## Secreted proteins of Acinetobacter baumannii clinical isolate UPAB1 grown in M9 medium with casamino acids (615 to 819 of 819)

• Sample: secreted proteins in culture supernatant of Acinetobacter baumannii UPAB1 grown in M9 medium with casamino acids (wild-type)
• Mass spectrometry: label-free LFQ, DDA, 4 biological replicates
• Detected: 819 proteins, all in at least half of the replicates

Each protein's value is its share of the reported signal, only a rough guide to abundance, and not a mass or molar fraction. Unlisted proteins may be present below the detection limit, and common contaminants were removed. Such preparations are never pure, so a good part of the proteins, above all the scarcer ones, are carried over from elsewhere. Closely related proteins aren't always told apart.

| rank | id | protein name | abundance (ppm) | detected in |
| --- | --- | --- | --- | --- |
| 615 | A1S_0239 | Homoserine dehydrogenase | 47 | 4/4 |
| 616 | A1S_1664 | Phospho-2-dehydro-3-deoxyheptonate aldolase | 47 | 4/4 |
| 617 | pyrG | CTP synthase | 46 | 3/4 |
| 618 | QCR56977.1 | sel1 repeat family protein | 46 | 3/4 |
| 619 | fmt | Methionyl-tRNA formyltransferase | 46 | 3/4 |
| 620 | pxpA | 5-oxoprolinase subunit A | 45 | 4/4 |
| 621 | QCR56408.1 | SDR family oxidoreductase | 45 | 4/4 |
| 622 | A1S_2374 | thioesterase | 45 | 3/4 |
| 623 | A1S_1342 |  | 45 | 4/4 |
| 624 | QCR58809.1 | aminoglycoside N-acetyltransferase AAC(3)-IIa (plasmid) | 44 | 3/4 |
| 625 | pyrC | Dihydroorotase | 44 | 4/4 |
| 626 | QCR57279.1 | argininosuccinate synthase | 44 | 4/4 |
| 627 | A1S_1732 |  | 44 | 3/4 |
| 628 | QCR56811.1 | leucine--tRNA ligase | 44 | 4/4 |
| 629 | A1S_1246 | Putative universal stress protein | 44 | 4/4 |
| 630 | A1S_1241 | Putative RND family drug transporter | 43 | 4/4 |
| 631 | A1S_1935 | Uncharacterized protein | 43 | 4/4 |
| 632 | A1S_0443 | Putative RNA-binding protein | 43 | 3/4 |
| 633 | ribA | GTP cyclohydrolase-2 | 43 | 4/4 |
| 634 | A1S_2395 |  | 43 | 3/4 |
| 635 | A1S_0388 | GFA family protein | 43 | 4/4 |
| 636 | A1S_1560 | Putative deoxyribonuclease | 42 | 4/4 |
| 637 | A1S_2372 | Putative acinetobactin biosynthesis protein | 42 | 3/4 |
| 638 | QCR58137.1 | NAD(P)H-quinone oxidoreductase | 42 | 4/4 |
| 639 | QCR55721.1 | NAD(P)H-quinone oxidoreductase | 42 | 4/4 |
| 640 | QCR57494.1 | hypothetical protein D1G37_13640 | 42 | 3/4 |
| 641 | A1S_0818 | Uncharacterized protein | 42 | 4/4 |
| 642 | rplC | Large ribosomal subunit protein uL3 | 41 | 2/4 |
| 643 | QCR56604.1 | molecular chaperone HtpG | 41 | 4/4 |
| 644 | lysA | Diaminopimelate decarboxylase | 41 | 3/4 |
| 645 | A1S_3439 | Aldehyde reductase | 41 | 4/4 |
| 646 | QCR57080.1 | NAD+ synthase | 41 | 3/4 |
| 647 | rplE | Large ribosomal subunit protein uL5 | 41 | 4/4 |
| 648 | A1S_2186 | DNA-binding protein | 40 | 2/4 |
| 649 | QCR58739.1 | partition protein (plasmid) | 40 | 3/4 |
| 650 | thyA | Thymidylate synthase | 40 | 3/4 |
| 651 | A1S_1525 |  | 40 | 4/4 |
| 652 | A1S_1268 | Putative hydro-lyase A1S_1268 | 40 | 4/4 |
| 653 | A1S_0497 | Fe-S assembly protein IscX | 40 | 2/4 |
| 654 | A1S_0468 | dITP/XTP pyrophosphatase | 40 | 3/4 |
| 655 | A1S_2976 |  | 40 | 4/4 |
| 656 | A1S_2454 | L-24-diaminobutyrate:2-ketoglutarate 4-aminotransferase | 39 | 4/4 |
| 657 | fumC | Fumarate hydratase class II | 39 | 3/4 |
| 658 | dapE | Succinyl-diaminopimelate desuccinylase | 39 | 3/4 |
| 659 | A1S_2338 | Uncharacterized protein | 39 | 4/4 |
| 660 | prmA | Ribosomal protein L11 methyltransferase | 39 | 3/4 |
| 661 | atpD | ATP synthase subunit beta | 38 | 4/4 |
| 662 | A1S_0571 | Hydroxypyruvate isomerase | 38 | 3/4 |
| 663 | A1S_0255 | Type I secretion outer membrane protein TolC | 38 | 3/4 |
| 664 | gloB | Hydroxyacylglutathione hydrolase | 38 | 3/4 |
| 665 | QCR58423.1 | hypothetical protein D1G37_05640 | 38 | 4/4 |
| 666 | A1S_0250 | Adenosine diphosphate sugar pyrophosphatase | 38 | 3/4 |
| 667 | A1S_2011 | Biotin carboxylase (A subunit of acetyl-CoA carboxylase) | 37 | 4/4 |
| 668 | A1S_3290 |  | 37 | 3/4 |
| 669 | A1S_3349 | Uncharacterized protein | 37 | 4/4 |
| 670 | guaA | GMP synthase [glutamine-hydrolyzing] | 37 | 4/4 |
| 671 | A1S_2774 | Putative homoserine kinase (ThrH) | 37 | 3/4 |
| 672 | A1S_2453 | aspartate aminotransferase family protein | 36 | 4/4 |
| 673 | A1S_3478 | Uncharacterized protein | 35 | 3/4 |
| 674 | A1S_2732 | polyprenyl synthetase family protein | 34 | 4/4 |
| 675 | QCR57822.1 | transketolase | 34 | 3/4 |
| 676 | A1S_0015 |  | 34 | 4/4 |
| 677 | A1S_2974 | Hypoxanthine phosphoribosyltransferase | 34 | 4/4 |
| 678 | A1S_2846 | CysI-like sulfite reductase protein | 34 | 4/4 |
| 679 | A1S_0444 | Uncharacterized protein | 34 | 3/4 |
| 680 | aspS | Aspartate--tRNA(Asp/Asn) ligase | 34 | 4/4 |
| 681 | A1S_1344 |  | 33 | 4/4 |
| 682 | purT | Formate-dependent phosphoribosylglycinamide formyltransferase | 33 | 3/4 |
| 683 | A1S_0788 |  | 33 | 4/4 |
| 684 | murD | UDP-N-acetylmuramoylalanine--D-glutamate ligase | 33 | 4/4 |
| 685 | A1S_31 |  | 33 | 3/4 |
| 686 | A1S_3084 | Uncharacterized protein | 33 | 3/4 |
| 687 | A1S_3155 | Uncharacterized protein | 32 | 4/4 |
| 688 | A1S_1864 | acyl-CoA dehydrogenase | 32 | 3/4 |
| 689 | A1S_2892 | Putative TonB-dependent receptor protein | 32 | 2/4 |
| 690 | dapF | Diaminopimelate epimerase | 32 | 2/4 |
| 691 | A1S_0630 |  | 32 | 4/4 |
| 692 | proS | Proline--tRNA ligase | 32 | 3/4 |
| 693 | A1S_0032 | Putative signal peptide | 31 | 4/4 |
| 694 | QCR57150.1 | hypothetical protein D1G37_11720 | 31 | 4/4 |
| 695 | kdsA | 2-dehydro-3-deoxyphosphooctonate aldolase | 31 | 4/4 |
| 696 | QCR57481.1 | hypothetical protein D1G37_13570 | 31 | 2/4 |
| 697 | QCR56069.1 | UDP-N-acetylmuramoyl-tripeptide--D-alanyl-D-alanine ligase | 31 | 3/4 |
| 698 | QCR56477.1 | arginine--tRNA ligase | 30 | 4/4 |
| 699 | A1S_2619 |  | 30 | 4/4 |
| 700 | A1S_0902 | Lactoylglutathione lyase-related protein | 30 | 2/4 |
| 701 | fadA | 3-ketoacyl-CoA thiolase | 29 | 4/4 |
| 702 | QCR55097.1 | CELL SURFACE PROTEIN Ata | 29 | 4/4 |
| 703 | QCR56409.1 | UDP-N-acetylglucosamine 2-epimerase (non-hydrolyzing) | 29 | 3/4 |
| 704 | A1S_3287 | Single-stranded DNA-binding protein | 28 | 3/4 |
| 705 | A1S_2887 | Acyl-CoA dehydrogenase A | 28 | 4/4 |
| 706 | A1S_1526 | Uncharacterized protein | 28 | 3/4 |
| 707 | A1S_2590 | Putative thioesterase | 28 | 3/4 |
| 708 | trpB | Tryptophan synthase beta chain | 28 | 3/4 |
| 709 | A1S_1568 | Putative enoyl-CoA hydratase/isomerase | 27 | 4/4 |
| 710 | A1S_2441 | Adenylosuccinate lyase | 27 | 4/4 |
| 711 | A1S_1619 | putative 4-hydroxy-4-methyl-2-oxoglutarate aldolase | 27 | 4/4 |
| 712 | rbfA | Ribosome-binding factor A | 26 | 3/4 |
| 713 | A1S_0134 | Pirin-related protein | 26 | 4/4 |
| 714 | pyrH | Uridylate kinase | 26 | 3/4 |
| 715 | A1S_2130 |  | 26 | 3/4 |
| 716 | A1S_3047 | M3 family peptidase | 25 | 4/4 |
| 717 | accD | Acetyl-coenzyme A carboxylase carboxyl transferase subunit beta | 25 | 3/4 |
| 718 | QCR58723.1 | recombinase RecA (plasmid) | 25 | 2/4 |
| 719 | QCR55452.1 | type I-F CRISPR-associated endoribonuclease Cas6/Csy4 | 25 | 3/4 |
| 720 | A1S_3278 | Hydrolase isochorismatase family | 25 | 3/4 |
| 721 | A1S_0901 |  | 25 | 3/4 |
| 722 | A1S_3914 | Uncharacterized protein | 24 | 2/4 |
| 723 | QCR57912.1 | IscS subfamily cysteine desulfurase | 24 | 3/4 |
| 724 | rpoC | DNA-directed RNA polymerase subunit beta' | 24 | 4/4 |
| 725 | minC | Probable septum site-determining protein MinC | 24 | 3/4 |
| 726 | A1S_2781 | Rod shape-determining protein | 23 | 3/4 |
| 727 | A1S_0922 | Putative homocysteine S-methyltransferase family protein | 23 | 2/4 |
| 728 | A1S_1452 | arsenate reductase (glutaredoxin) | 23 | 3/4 |
| 729 | A1S_1522 | Predicted redox disulfide bond formation protein OsmC-like protein | 23 | 3/4 |
| 730 | A1S_2821 | Putative alkylphosphonate uptake protein (PhnA) in phosphonate metabolism | 22 | 3/4 |
| 731 | A1S_1638 | peptidylprolyl isomerase | 22 | 2/4 |
| 732 | rplP | Large ribosomal subunit protein uL16 | 22 | 2/4 |
| 733 | QCR58712.1 | hypothetical protein D1G37_19150 (plasmid) | 21 | 4/4 |
| 734 | hisC | Histidinol-phosphate aminotransferase | 21 | 3/4 |
| 735 | A1S_2715 | 2-oxoglutarate decarboxylase component of the 2-oxoglutarate dehydrogenase complex (E1) | 21 | 3/4 |
| 736 | A1S_3229 | Two-component response regulator | 21 | 2/4 |
| 737 | QCR55149.1 | 2-amino-4-hydroxy-6-hydroxymethyldihydropteridine pyrophosphokinase | 21 | 4/4 |
| 738 | gatC | Aspartyl/glutamyl-tRNA(Asn/Gln) amidotransferase subunit C | 20 | 3/4 |
| 739 | QCR56192.1 | biotin/lipoyl-binding protein | 20 | 4/4 |
| 740 | QCR56145.1 | NAD-dependent succinate-semialdehyde dehydrogenase | 20 | 3/4 |
| 741 | A1S_1337 | Phenylacetic acid degradation B | 20 | 2/4 |
| 742 | A1S_3304 | Putative two-component response regulator | 20 | 2/4 |
| 743 | A1S_3341 | Catabolite repression control protein | 20 | 4/4 |
| 744 | proA | Gamma-glutamyl phosphate reductase | 19 | 3/4 |
| 745 | A1S_1247 | O-methyltransferase | 19 | 2/4 |
| 746 | A1S_3003 | Stringent starvation protein B | 19 | 3/4 |
| 747 | A1S_2761 | Uncharacterized protein | 18 | 2/4 |
| 748 | lysS | Lysine--tRNA ligase | 18 | 4/4 |
| 749 | QCR58439.1 | LTA synthase family protein | 18 | 3/4 |
| 750 | dcd | dCTP deaminase | 18 | 2/4 |
| 751 | A1S_2381 | Putative acinetobactin biosynthesis protein | 17 | 3/4 |
| 752 | prs | Ribose-phosphate pyrophosphokinase | 17 | 4/4 |
| 753 | A1S_2436 | Putative transferase | 17 | 4/4 |
| 754 | A1S_2267 | UPF0246 protein A1S_2267 | 17 | 3/4 |
| 755 | argF | Ornithine carbamoyltransferase | 17 | 4/4 |
| 756 | thrS | Threonine--tRNA ligase | 17 | 4/4 |
| 757 | A1S_0187 | Putative lysozyme | 17 | 2/4 |
| 758 | A1S_2842 | Putative acetyl-CoA acetyltransferase | 16 | 3/4 |
| 759 | A1S_2166 | Cytochrome o ubiquinol oxidase subunit II | 16 | 2/4 |
| 760 | A1S_3891 |  | 16 | 2/4 |
| 761 | A1S_1916 | Threonine dehydratase | 15 | 4/4 |
| 762 | A1S_1889 |  | 15 | 2/4 |
| 763 | A1S_2713 | Succinate dehydrogenase flavoprotein subunit | 15 | 3/4 |
| 764 | ung | Uracil-DNA glycosylase | 15 | 2/4 |
| 765 | recA | Protein RecA | 15 | 2/4 |
| 766 | argC | N-acetyl-gamma-glutamyl-phosphate reductase | 15 | 2/4 |
| 767 | A1S_2765 |  | 14 | 4/4 |
| 768 | A1S_1985 |  | 14 | 2/4 |
| 769 | A1S_1021 | Putative signal peptide | 14 | 2/4 |
| 770 | A1S_3522 | Uncharacterized protein | 14 | 2/4 |
| 771 | ftsY | Signal recognition particle receptor FtsY | 14 | 4/4 |
| 772 | gatB | Aspartyl/glutamyl-tRNA(Asn/Gln) amidotransferase subunit B | 13 | 2/4 |
| 773 | QCR56070.1 | UDP-N-acetylmuramoyl-L-alanyl-D-glutamate--2,6-diaminopimelate ligase | 13 | 2/4 |
| 774 | A1S_1683 | O-succinylhomoserine sulfhydrylase | 13 | 4/4 |
| 775 | A1S_1412 |  | 13 | 4/4 |
| 776 | QCR58598.1 | hypothetical protein D1G37_18470 (plasmid) | 13 | 2/4 |
| 777 | A1S_1137 | Adenine deaminase | 13 | 3/4 |
| 778 | queC | 7-cyano-7-deazaguanine synthase | 13 | 2/4 |
| 779 | A1S_1731 | CoA transferase subunit B | 12 | 4/4 |
| 780 | thiC | Phosphomethylpyrimidine synthase | 12 | 3/4 |
| 781 | A1S_2163 | Putative phosphoenolpyruvate synthase regulatory protein | 12 | 2/4 |
| 782 | A1S_2833 | gamma-glutamylcyclotransferase | 12 | 2/4 |
| 783 | A1S_05 |  | 12 | 3/4 |
| 784 | A1S_0017 | Putative flavoprotein | 12 | 4/4 |
| 785 | A1S_2302 | ABC Lysine-arginine-ornithine transporter periplasmic ligand binding protein | 12 | 2/4 |
| 786 | A1S_3514 |  | 12 | 3/4 |
| 787 | A1S_1296 |  | 12 | 2/4 |
| 788 | A1S_3384 | Uncharacterized protein | 12 | 3/4 |
| 789 | A1S_0073 | Methylisocitrate lyase | 12 | 2/4 |
| 790 | hisS | Histidine--tRNA ligase | 11 | 2/4 |
| 791 | argB | Acetylglutamate kinase | 11 | 2/4 |
| 792 | A1S_0097 | Uncharacterized protein | 11 | 2/4 |
| 793 | A1S_24 |  | 10 | 4/4 |
| 794 | A1S_0584 | 2-amino-4-hydroxy-6-hydroxymethyldihydropteridine pyrophosphokinase | 10 | 2/4 |
| 795 | A1S_1624 | HIT domain-containing protein | 9.8 | 2/4 |
| 796 | guaB | Inosine-5-monophosphate dehydrogenase | 9.7 | 4/4 |
| 797 | A1S_2248 |  | 9.6 | 3/4 |
| 798 | QCR56262.1 | glutamine--fructose-6-phosphate transaminase (isomerizing) | 9 | 2/4 |
| 799 | QCR55453.1 | type I-F CRISPR-associated protein Csy3 | 8.9 | 4/4 |
| 800 | cysS | Cysteine--tRNA ligase | 8.8 | 3/4 |
| 801 | QCR55304.1 | hemin uptake protein HemP | 8.3 | 3/4 |
| 802 | A1S_3407 | urocanate hydratase | 7.7 | 3/4 |
| 803 | prfC | Peptide chain release factor 3 | 7.7 | 2/4 |
| 804 | QCR56403.1 | Vi polysaccharide biosynthesis UDP-N-acetylglucosamine C-6 dehydrogenase TviB | 7.4 | 4/4 |
| 805 | A1S_0335 | Transcription termination/antitermination L factor | 6.9 | 4/4 |
| 806 | A1S_3366 | Glutamate--cysteine ligase | 6.7 | 2/4 |
| 807 | A1S_3314 | Xenobiotic reductase | 6.5 | 2/4 |
| 808 | QCR58133.1 | catalase | 6.3 | 3/4 |
| 809 | A1S_1473 | succinyldiaminopimelate transaminase | 5 | 4/4 |
| 810 | A1S_2708 | UPF0176 protein A1S_2708 | 4.8 | 2/4 |
| 811 | ftsB | Cell division protein FtsB | 4.8 | 2/4 |
| 812 | QCR58822.1 | thioredoxin (plasmid) | 4 | 2/4 |
| 813 | QCR56206.1 | hypothetical protein D1G37_06310 | 4 | 2/4 |
| 814 | A1S_0048 | Peptidyl-prolyl cis-trans isomerase | 3.4 | 2/4 |
| 815 | QCR57385.1 | alkyl hydroperoxide reductase subunit F | 2.6 | 3/4 |
| 816 | A1S_0076 | Aconitate hydratase 1 | 1.4 | 3/4 |
| 817 | A1S_1451 |  | 1.3 | 3/4 |
| 818 | A1S_1186 | ATP-dependent protease Hsp 100 | 1 | 4/4 |
| 819 | uvrA | UvrABC system protein A | 0.87 | 2/4 |